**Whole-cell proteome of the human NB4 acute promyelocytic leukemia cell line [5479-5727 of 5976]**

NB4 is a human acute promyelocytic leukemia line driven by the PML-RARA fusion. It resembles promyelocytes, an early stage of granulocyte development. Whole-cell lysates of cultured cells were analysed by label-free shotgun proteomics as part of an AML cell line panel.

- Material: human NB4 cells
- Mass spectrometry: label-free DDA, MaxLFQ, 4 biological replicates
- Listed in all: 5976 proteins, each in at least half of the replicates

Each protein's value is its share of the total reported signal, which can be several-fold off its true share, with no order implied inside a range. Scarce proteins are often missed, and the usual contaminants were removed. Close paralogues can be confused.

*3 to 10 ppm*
- Mitochondrial potassium channel ATP-binding subunit (ABCB8) [Q9NUT2]
- ATP-binding cassette sub-family C member 4 (ABCC4) [O15439]
- ATP-binding cassette sub-family D member 1 (ABCD1) [P33897]
- tRNA-specific adenosine deaminase 2 (ADAT2) [Q7Z6V5]
- 1-acyl-sn-glycerol-3-phosphate acyltransferase beta (AGPAT2) [O15120]
- Transcription factor Gibbin (AHDC1) [Q5TGY3]
- A-kinase anchor protein 10, mitochondrial (AKAP10) [O43572]
- Proline-rich AKT1 substrate 1 (AKT1S1) [Q96B36]
- Mitochondrial 10-formyltetrahydrofolate dehydrogenase (ALDH1L2) [Q3SY69]
- Alpha-ketoglutarate-dependent dioxygenase alkB homolog 3 (ALKBH3) [Q96Q83]
- Angiomotin-like protein 1 (AMOTL1) [Q8IY63]
- AP-1 complex subunit sigma-2 (AP1S2) [P56377]
- Apolipoprotein L2 (APOL2) [Q9BQE5]
- Rho GTPase-activating protein 26 (ARHGAP26) [Q9UNA1]
- Beta-1,4-galactosyltransferase 3 (B4GALT3) [O60512]
- Bcl-2 homologous antagonist/killer (BAK1) [Q16611]
- BCL-6 corepressor (BCOR) [Q6W2J9]
- BLOC-1-related complex subunit 6 (BORCS6) [Q96GS4]
- Uncharacterized protein C19orf47 (C19orf47) [Q8N9M1]
- Carnosine N-methyltransferase (CARNMT1) [Q8N4J0]
- Caspase-10 (CASP10) [Q92851]
- Coiled-coil domain-containing protein 88B (CCDC88B) [A6NC98]
- Cell cycle progression protein 1 (CCPG1) [Q9ULG6]
- T-cell surface glycoprotein CD4 (CD4) [P01730]
- Cell division cycle-associated protein 3 (CDCA3) [Q99618]
- Cell division cycle-associated protein 7 (CDCA7) [Q9BWT1]
- CDAN1-interacting nuclease 1 (CDIN1) [Q9Y2V0]
- Centromere protein K (CENPK) [Q9BS16]
- Centromere protein Q (CENPQ) [Q7L2Z9]
- Centromere protein U (CENPU) [Q71F23]
- Choline kinase alpha (CHKA) [P35790]
- Cyclin-dependent kinase 2-interacting protein (CINP) [Q9BW66]
- Cytoskeleton-associated protein 2-like (CKAP2L) [Q8IYA6]
- COMM domain-containing protein 7 (COMMD7) [Q86VX2]
- Coordinator of PRMT5 and differentiation stimulator (COPRS) [Q9NQ92]
- Cytochrome c oxidase assembly protein COX19 (COX19) [Q49B96]
- Death domain-containing protein CRADD (CRADD) [P78560]
- CREB-regulated transcription coactivator 2 (CRTC2) [Q53ET0]
- Casein kinase I isoform epsilon (CSNK1E) [P49674]
- Ubiquitin carboxyl-terminal hydrolase CYLD (CYLD) [Q9NQC7]
- Cytochrome P450 1B1 (CYP1B1) [Q16678]
- Cytohesin-2 (CYTH2) [Q99418]
- Diphthine--ammonia ligase (DPH6) [Q7L8W6]
- EH domain-binding protein 1 (EHBP1) [Q8NDI1]
- EH domain-containing protein 3 (EHD3) [Q9NZN3]
- Glutamate-rich protein 1 (ERICH1) [Q86X53]
- Protein FAM193A (FAM193A) [P78312]
- Protein FAM8A1 (FAM8A1) [Q9UBU6]
- F-box/LRR-repeat protein 20 (FBXL20) [Q96IG2]
- F-box only protein 3 (FBXO3) [Q9UK99]
- Fidgetin-like protein 1 (FIGNL1) [Q6PIW4]
- Polypeptide N-acetylgalactosaminyltransferase 6 (GALNT6) [Q8NCL4]
- GATA zinc finger domain-containing protein 1 (GATAD1) [Q8WUU5]
- Guanylate-binding protein 1 (GBP1) [P32455]
- Ganglioside-induced differentiation-associated protein 2 (GDAP2) [Q9NXN4]
- Golgin subfamily A member 8R (GOLGA8R) [I6L899]
- Haloacid dehalogenase-like hydrolase domain-containing protein 3 (HDHD3) [Q9BSH5]
- Small RNA 2'-O-methyltransferase (HENMT1) [Q5T8I9]
- Holliday junction recognition protein (HJURP) [Q8NCD3]
- Serine protease HTRA3 (HTRA3) [P83110]
- Protein-S-isoprenylcysteine O-methyltransferase (ICMT) [O60725]
- SOSS complex subunit C (INIP) [Q9NRY2]
- INO80 complex subunit C (INO80C) [Q6PI98]
- Inositol hexakisphosphate kinase 1 (IP6K1) [Q92551]
- IQ calmodulin-binding motif-containing protein 1 (IQCB1) [Q15051]
- IQ motif and SEC7 domain-containing protein 1 (IQSEC1) [Q6DN90]
- Interferon regulatory factor 8 (IRF8) [Q02556]
- Protein Jade-1 (JADE1) [Q6IE81]
- KN motif and ankyrin repeat domain-containing protein 1 (KANK1) [Q14678]
- KAT8 regulatory NSL complex subunit 2 (KANSL2) [Q9H9L4]
- Histone acetyltransferase KAT5 (KAT5) [Q92993]
- BTB/POZ domain-containing protein KCTD5 (KCTD5) [Q9NXV2]
- Lysine-specific histone demethylase 2 (KDM1B) [Q8NB78]
- Lysine-specific demethylase 6A (KDM6A/UTY) [O15550]
- Dyslexia-associated protein KIAA0319-like protein (KIAA0319L) [Q8IZA0]
- Leukocyte receptor cluster member 1 (LENG1) [Q96BZ8]
- Leukocyte receptor cluster member 9 (LENG9) [Q96B70]
- Protein LIAT1 (LIAT1) [Q6ZQX7]
- Volume-regulated anion channel subunit LRRC8A (LRRC8A) [Q8IWT6]
- Lysosomal-trafficking regulator (LYST) [Q99698]
- MAD2L1-binding protein (MAD2L1BP) [Q15013]
- Mucosa-associated lymphoid tissue lymphoma translocation protein 1 (MALT1) [Q9UDY8]
- Mitogen-activated protein kinase kinase kinase 2 (MAP3K2) [Q9Y2U5]
- Mitogen-activated protein kinase 12 (MAPK12) [P53778]
- Multiple C2 and transmembrane domain-containing protein 2 (MCTP2) [Q6DN12]
- MTOR-associated protein MEAK7 (MEAK7) [Q6P9B6]
- Ribosome assembly protein METTL17, mitochondrial (METTL17) [Q9H7H0]
- Alpha-1,6-mannosylglycoprotein 6-beta-N-acetylglucosaminyltransferase A (MGAT5) [Q09328]
- MICAL-like protein 2 (MICALL2) [Q8IY33]
- MSL complex subunit 3 (MSL3) [Q8N5Y2]
- Mitochondrial amidoxime-reducing component 1 (MTARC1) [Q5VT66]
- Transcription termination factor 3, mitochondrial (MTERF3) [Q96E29]
- Mitochondrial fission regulator 2 (MTFR2) [Q6P444]
- Phosphatidylinositol-3,5-bisphosphate 3-phosphatase MTMR2 (MTMR2) [Q13614]
- 5-taurinomethyluridine-[tRNA] synthase subunit MTO1, mitochondrial (MTO1) [Q9Y2Z2]
- Multivesicular body subunit 12A (MVB12A) [Q96EY5]
- NEDD4-binding protein 2-like 2 (N4BP2L2) [Q92802]
- Alpha-N-acetylglucosaminidase (NAGLU) [P54802]
- Nuclear receptor coactivator 3 (NCOA3) [Q9Y6Q9]
- Nuclear receptor coactivator 4 (NCOA4) [Q13772]
- Serine/threonine-protein kinase Nek4 (NEK4) [P51957]
- Nuclear factor of activated T-cells 5 (NFAT5) [O94916]
- NF-X1-type zinc finger protein NFXL1 (NFXL1) [Q6ZNB6]
- Nuclear transcription factor Y subunit alpha (NFYA) [P23511]
- Uncharacterized protein NKAPD1 (NKAPD1) [Q6ZUT1]
- Neurogenic locus notch homolog protein 2 (NOTCH2) [Q04721]
- Probable aminopeptidase NPEPL1 (NPEPL1) [Q8NDH3]
- tRNA (cytosine(72)-C(5))-methyltransferase NSUN6 (NSUN6) [Q8TEA1]
- Optic atrophy 3 protein (OPA3) [Q9H6K4]
- Oxysterol-binding protein-related protein 1 (OSBPL1A) [Q9BXW6]
- tRNA N6-adenosine threonylcarbamoyltransferase, mitochondrial (OSGEPL1) [Q9H4B0]
- Proton-activated chloride channel (PACC1) [Q9H813]
- Pantothenate kinase 2, mitochondrial (PANK2) [Q9BZ23]
- PDZ and LIM domain protein 2 (PDLIM2) [Q96JY6]
- Period circadian protein homolog 3 (PER3) [P56645]
- CDP-diacylglycerol--glycerol-3-phosphate 3-phosphatidyltransferase, mitochondrial (PGS1) [Q32NB8]
- Phosphatidylinositol 4-kinase type 2-beta (PI4K2B) [Q8TCG2]
- Piezo-type mechanosensitive ion channel component 1 (PIEZO1) [Q92508]
- Phosphatidylinositol 4-phosphate 3-kinase C2 domain-containing subunit beta (PIK3C2B) [O00750]
- 5'-3' exonuclease PLD3 (PLD3) [Q8IV08]
- Plexin-D1 (PLXND1) [Q9Y4D7]
- Pogo transposable element with KRAB domain (POGK) [Q9P215]
- Apoptosis-stimulating of p53 protein 1 (PPP1R13B) [Q96KQ4]
- PR domain zinc finger protein 10 (PRDM10) [Q9NQV6]
- Serine/threonine-protein kinase D3 (PRKD3) [O94806]
- Protein arginine N-methyltransferase 9 (PRMT9) [Q6P2P2]
- Proline-rich protein 11 (PRR11) [Q96HE9]
- Parathymosin (PTMS) [P20962]
- tRNA pseudouridine synthase-like 1 (PUSL1) [Q8N0Z8]
- Uncharacterized protein FLJ45252 (Q6ZSR9)
- Ras-related protein Rab-28 (RAB28) [P51157]
- Ras-related protein Rab-31 (RAB31) [Q13636]
- Rab-like protein 2B (RABL2B/RABL2A) [Q9UNT1]
- DNA repair and recombination protein RAD54B (RAD54B) [Q9Y620]
- RNA-binding motif, single-stranded-interacting protein 1 (RBMS1) [P29558]
- Roquin-1 (RC3H1) [Q5TC82]
- Regulatory factor X-associated protein (RFXAP) [O00287]
- Regulator of G-protein signaling 18 (RGS18) [Q9NS28]
- E3 ubiquitin-protein ligase RNF13 (RNF13) [O43567]
- E3 ubiquitin-protein ligase RNF31 (RNF31) [Q96EP0]
- RNA-binding region-containing protein 3 (RNPC3) [Q96LT9]
- Small ribosomal subunit protein eS4, Y isoform 1 (RPS4Y1) [P22090]
- SART3 [F8VV04]
- Semaphorin-4A (SEMA4A) [Q9H3S1]
- Vesicle transport protein SFT2C (SFT2D3) [Q587I9]
- SH3 domain-binding protein 5-like (SH3BP5L) [Q7L8J4]
- SH3 and PX domain-containing protein 2B (SH3PXD2B) [A1X283]
- Paired amphipathic helix protein Sin3b (SIN3B) [O75182]
- Peroxisomal membrane protein PMP34 (SLC25A17) [O43808]
- Solute carrier family 35 member E1 (SLC35E1) [Q96K37]
- Zinc transporter ZIP9 (SLC39A9) [Q9NUM3]
- Mothers against decapentaplegic homolog 5 (SMAD5) [Q99717]
- Guanine nucleotide exchange protein SMCR8 (SMCR8) [Q8TEV9]
- Histone-lysine N-methyltransferase SMYD3 (SMYD3) [Q9H7B4]
- SPRY domain-containing protein 7 (SPRYD7) [Q5W111]
- Metalloreductase STEAP3 (STEAP3) [Q658P3]
- Stonin-1 (STON1) [Q9Y6Q2]
- Transcriptional adapter 1 (TADA1) [Q96BN2]
- TATA box-binding protein-like 1 (TBPL1) [P62380]
- Trimethylguanosine synthase (TGS1) [Q96RS0]
- TM2 domain-containing protein 3 (TM2D3) [Q9BRN9]
- Protein TMED8 (TMED8) [Q6PL24]
- Transmembrane protein 120A (TMEM120A) [Q9BXJ8]
- Transmembrane protein 128 (TMEM128) [Q5BJH2]
- Transmembrane protein 223 (TMEM223) [A0PJW6]
- Membralin (TMEM259) [Q4ZIN3]
- Mitochondrial import receptor subunit TOM6 homolog (TOMM6) [Q96B49]
- Torsin-2A (TOR2A) [Q5JU69]
- tRNA-splicing endonuclease subunit Sen15 (TSEN15) [Q8WW01]
- Tetratricopeptide repeat protein 39C (TTC39C) [Q8N584]
- tRNA wybutosine-synthesizing protein 3 homolog (TYW3) [Q6IPR3]
- Ubiquitin-associated domain-containing protein 1 (UBAC1) [Q9BSL1]
- Ubiquitin-protein ligase E3B (UBE3B) [Q7Z3V4]
- UbiA prenyltransferase domain-containing protein 1 (UBIAD1) [Q9Y5Z9]
- Uridine phosphorylase 1 (UPP1) [Q16831]
- Vezatin (VEZT) [Q9HBM0]
- Vacuolar protein sorting-associated protein 26C (VPS26C) [O14972]
- V-type immunoglobulin domain-containing suppressor of T-cell activation (VSIR) [Q9H7M9]
- WD repeat-containing protein 62 (WDR62) [O43379]
- YEATS domain-containing protein 2 (YEATS2) [Q9ULM3]
- Protein YIPF3 (YIPF3) [Q9GZM5]
- Zinc finger BED domain-containing protein 4 (ZBED4) [O75132]
- Zinc finger and BTB domain-containing protein 14 (ZBTB14) [O43829]
- Zinc finger and BTB domain-containing protein 7B (ZBTB7B) [O15156]
- Palmitoyltransferase ZDHHC13 (ZDHHC13) [Q8IUH4]
- Zinc finger C3H1 domain-containing protein (ZFC3H1) [O60293]
- Zinc finger protein ZFPM1 (ZFPM1) [Q8IX07]
- Zinc fingers and homeoboxes protein 1 (ZHX1) [Q9UKY1]
- Zinc finger protein 460 (ZNF460) [Q14592]
- Zinc finger protein 579 (ZNF579) [Q8NAF0]
- Zinc finger protein 595 (ZNF595) [Q8IYB9]
- Zinc finger protein 768 (ZNF768) [Q9H5H4]
- Zinc finger protein 93 (ZNF93) [P35789]
- Protein zyg-11 homolog B (ZYG11B) [Q9C0D3]

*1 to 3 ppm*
- Protein Abitram (ABITRAM) [Q9NX38]
- AP-4 complex subunit epsilon-1 (AP4E1) [Q9UPM8]
- ARL14 effector protein (ARL14EP) [Q8N8R7]
- Bcl-2-like protein 1 (BCL2L1) [Q07817]
- Centromere protein S (CENPS) [Q8N2Z9]
- Tetranectin (CLEC3B) [P05452]
- Bis(monoacylglycero)phosphate synthase CLN5 (CLN5) [O75503]
- C-Maf-inducing protein (CMIP) [Q8IY22]
- Protein DENND6A (DENND6A) [Q8IWF6]
- Derlin-1 (DERL1) [Q9BUN8]
- Deubiquitinase DESI2 (DESI2) [Q9BSY9]
- DNA replication ATP-dependent helicase/nuclease DNA2 (DNA2) [P51530]
- Probable E3 ubiquitin-protein ligase DTX2 (DTX2) [Q86UW9]
- Separin (ESPL1) [Q14674]
- F-box/LRR-repeat protein 19 (FBXL19) [Q6PCT2]
- FYVE and coiled-coil domain-containing protein 1 (FYCO1) [Q9BQS8]
- DNA helicase B (HELB) [Q8NG08]
- Heparan-sulfate 6-O-sulfotransferase 1 (HS6ST1) [O60243]
- Zinc finger protein Helios (IKZF2) [Q9UKS7]
- Cytokine receptor common subunit gamma (IL2RG) [P31785]
- Acyl-CoA:lysophosphatidylglycerol acyltransferase 1 (LPGAT1) [Q92604]
- Glycoprotein endo-alpha-1,2-mannosidase (MANEA) [Q5SRI9]
- Homeobox protein Meis1 (MEIS1) [O00470]
- Myocardin-related transcription factor A (MRTFA) [Q969V6]
- Myb-related protein B (MYBL2) [P10244]
- N-alpha-acetyltransferase 80 (NAA80) [Q93015]
- Na(+)/H(+) exchange regulatory cofactor NHE-RF2 (NHERF2) [Q15599]
- Nucleoside diphosphate kinase 3 (NME3) [Q13232]
- NTF2-related export protein 2 (NXT2) [Q9NPJ8]
- Oxysterol-binding protein-related protein 2 (OSBPL2) [Q9H1P3]
- Homeobox protein PKNOX1 (PKNOX1) [P55347]
- DNA-directed RNA polymerase I subunit RPA12 (POLR1H) [Q9P1U0]
- Homologous-pairing protein 2 homolog (PSMC3IP) [Q9P2W1]
- Poliovirus receptor (PVR) [P15151]
- DNA repair protein RAD51 homolog 3 (RAD51C) [O43502]
- Retinoic acid receptor alpha (RARA) [P10276]
- Receptor-interacting serine/threonine-protein kinase 2 (RIPK2) [O43353]
- E3 ubiquitin-protein ligase RNF220 (RNF220) [Q5VTB9]
- RPA-interacting protein (RPAIN) [Q86UA6]
- Histone-lysine N-methyltransferase SETD1B (SETD1B) [Q9UPS6]
- Small integral membrane protein 20 (SMIM20) [Q8N5G0]
- SNF-related serine/threonine-protein kinase (SNRK) [Q9NRH2]
- Protein SSXT (SS18) [Q15532]
- StAR-related lipid transfer protein 3 (STARD3) [Q14849]
- Syntaxin-binding protein 1 (STXBP1) [P61764]
- Surfeit locus protein 1 (SURF1) [Q15526]
- TCF3 fusion partner (TFPT) [P0C1Z6]
- Acyl-coenzyme A thioesterase THEM4 (THEM4) [Q5T1C6]
- Protein lifeguard 3 (TMBIM1) [Q969X1]
- Transmembrane and coiled-coil domain-containing protein 6 (TMCO6) [Q96DC7]
- Transmembrane protein 161A (TMEM161A) [Q9NX61]
- GATOR2 complex protein WDR59 (WDR59) [Q6PJI9]
- rRNA N(6)-adenosine-methyltransferase ZCCHC4 (ZCCHC4) [Q9H5U6]
- Zinc finger CCHC-type and RNA-binding motif-containing protein 1 (ZCRB1) [Q8TBF4]
- Zinc finger protein 346 (ZNF346) [Q9UL40]